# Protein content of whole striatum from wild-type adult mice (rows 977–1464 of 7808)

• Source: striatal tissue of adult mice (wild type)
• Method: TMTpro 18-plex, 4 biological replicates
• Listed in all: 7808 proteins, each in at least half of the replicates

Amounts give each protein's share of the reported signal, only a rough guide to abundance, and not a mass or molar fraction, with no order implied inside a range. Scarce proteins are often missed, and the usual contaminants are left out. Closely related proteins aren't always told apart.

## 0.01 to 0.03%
Acaa1a; Acaa2; Acot1; Actr3b; Adk; Adsl; Adss1; Adss2; Agfg1; Akap5; Akt3; Aldh7a1; Ank1; Ankrd61; Anp32a.
Anp32b; Anxa7; Ap1m1; Apc2; Arhgap1; Arpc2; Asap1; Asns; Atp1b3; Atp5mk; Atp6v1g2; Atp8a1; Atxn10; Avl9; Bcat1.
Bphl; Bsg; Bsn; Cacna2d1; Cacnb1; Cacnb2; Cacnb3; Cacnb4; Cacybp; Cadm1; Capn2; Capza1; Cd82; Cdh13; Chchd3.
Chchd6; Clasp2; Cnr1; Cnrip1; Cops2; Cox7a2; Cryab; Cryz; Ctnna1; Ctnnd1; Cyb5b; Cyria; Cyth2; Cyth3; CYTOHESIN-1.
Dars1; Dclk1; Dclk2; Ddb1; Ddc; Ddt; Dennd5b; Dlg3; Dlgap3; Drg2; Eci1; Eef1d; Eif3a; Eif4a3; Elob.
Endod1; Enpp6; Erc1; Erlin1; Ermn; Erp29; Esd; Etfdh; Fam177a1; Fbxl16; Fbxo2; Fkbp3; Flot2; Gabarapl2; Gabra1.
Gars1; Gdap1l1; Get3; Gfm1; Gga1; Gga3; Gm17190; Gmfb; Gna13; Gria1; Gria3; Gria4; Grin1; Grin2b; Gsn.
Hadh; Hagh; Hexb; Hgs; Hmgb1; Hmox2; Hnrnpa1; Hnrnpd; Hnrnph1; Hnrnph2; Hnrnpm; Hnrnpr; Hsd17b12; Hspa12a; Hspa12b.
Ilf2; Impa1; Itgb8; Itpka; Itpr3; Ivd; Kif1a; Kif5a; Kif5b; Kif5c; Klhl41; Kpna1; Kpna6; Lcmt2; Lcp1.
Letm1; Lin7a; Lin7b; Lin7c; Lrrc59; Lrrc7; Lta4h; Maob; Map7d1; Mapre1; Mapre2; Mark2; Mat2a; Matr3; Me3.
Mff; mKIAA0743; Mpc1; Mpp1; Mtnd1; Myo18a; Myo6; Nampt; Nars1; Nbea; Ncan; Ncs1; Ndrg1; Ndufa2; Ndufb1.
Ndufb7; Ndufb8; Ndufc2; Ndufs6; Nebl; Necap2; Nedd8; Nf1; Nit2; Nlgn2; Nlgn3; Nlgn4; Nono; Nrcam; Nrxn3.
Ogt; Olfm1; Osbpl1a; Pabpc1; Pafah1b1; Paics; Pak1; Pak3; Pals2; Pde1a; Pdia6; Pdxp; Phgdh; Pip5k1c; Pmpcb.
Ppp2cb; Ppp2r2b; Ppp2r2c; Ppp5c; Prkch; Prkcsh; Prnp; Psma2; Psma3; Psma5; Psma7; Psmc3; Psmc5; Psmc6; Ptges3.
Ptpn5; Purg; Pvalb; Rab3gap2; Rack1; Rad23b; Rap2a; Rap2b; Rgs6; Rhog; Rhot1; Rida; Rock2; Rogdi; Rpl18.
Rpl23; Rpl5; Rpl6; Rpn1; Rpn2; Rps15a; Rps21; Rps3a; Rps6; Rpsa; Sacm1l; Samm50; Sar1a; Sar1b; Sart3.
Scamp1; Scamp5; Sccpdh; Scn1a; Scn2a; Scn2b; Scn3a; Sec22b; Sec23a; Selenbp1; Septin1; Septin9; Serpinb1a; Set; Sfxn1.
Sgip1; Sh3glb1; Slc12a2; Slc12a4; Slc17a6; Slc1a4; Slc25a25; Slc4a10; Slc6a1; Slc8a1; Snx1; Snx12; Snx3; Spr; Srcin1.
Srm; Srr; Stmn2; Syncrip; Tagln; Tecr; Tf; Tfg; Them4; Thop1; Tktl1; Tmem65; Tmx3; Tpp2; Trim2.
Tst; Ttc7b; Ttc9b; Txn; Txn2; Uaca; Ube2m; Ubqln2; Usp9x; Vcan; Vps29; Vps51; Wasf1; Wbp2; Wdr37.
Yars; Ykt6.

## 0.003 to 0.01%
Abhd10; Acot2; Acp1; Adcy2; Adcy4; Adcy9; Aifm1; Ak3; Anxa3; Ap1g1; Ap3m2; Apoo; Appl1; Arfgef1; Arfgef2; Arfip2; Arhgef2; Arhgef7; Arpc5; Aspa; Bag5; Blvra; Bpnt1.
Brsk1; Cacng8; Cadm4; Caskin1; Cbr3; Cds2; Cep128; Cit; Clcn4; Clvs1; Clybl; Cntnap2; Cops3; Coro1b; Cpe; Ctnnd2; Cul3; Cul4b; Ddx1; Ddx6; Dgki; Dmxl1; Dnpep.
Dst; Dusp22; Dusp3; Dync1i1; Dync1li2; Eftud2; Eif4b; Elavl1; Elmo2; Ephx1; Epn1; Etfa; Exoc3; Fam162a; Fech; G6pd2; G6pdx; Gak; Ganab; Gja1; Glod4; Gm15013; Gm49804.
Gm8251; Gmps; Gng12; Gpr158; Grhpr; Gspt1; Gspt2; Hnrnph3; Hsd17b11; Hyou1; Iars2; Icam5; Ift172; Ipo5; Khsrp; Kif16b; Llgl1; Lmna; Lnpk; Map3k6; Mob4; Mobp; Mpp2.
mt-Nd2; Mthfd1; Myl6; Myo5b; Myo5c; Nap1l4; Naxd; Nckap1l; Ndufa11; Ndufa3; Nrxn1; Nudt3; Nup188; Osbp; Osbpl8; Pak2; Pcca; Pcdh1; Pdk1; Pdzd11; Phactr1; Plcxd3; Plpp3.
Ppfia3; Ppp1r12b; Ppp2r5d; Prkar1a; Prkcd; Psmb1; Psmb5; Psmb7; Psmd11; Psmd3; Pspc1; Ptk2b; Ptprd; Ptprs; Rab35; Rad23a; Ranbp2; Rars1; Rbbp9; Rpl12; Rpl13; Rpl26; Rpl3.
Rps11; Rps12; Rps13; Rps24; Rps4x; Rragc; Scn4a; Scn9a; Scrn3; Serpina1a; Serpina1b; Serpina1d; Serpina1e; Serpinb6; Sfpq; Slc24a2; Slc6a2; Slc6a6; Slc6a8; Smap1; Stk26; Stk39; Stmn4.
Strap; Sugt1; Sult4a1; Syne1; Sypl1; Tmem33; Tnik; Tnpo2; Tollip; Tom1; Tspan2; Tspan7; Tubgcp4; Txndc5; Txnrd1; Unc13a; Usp14; Usp25; Usp7; Vps50; Vta1; Wars1; Wasf3.
Wfs1; Xpnpep1.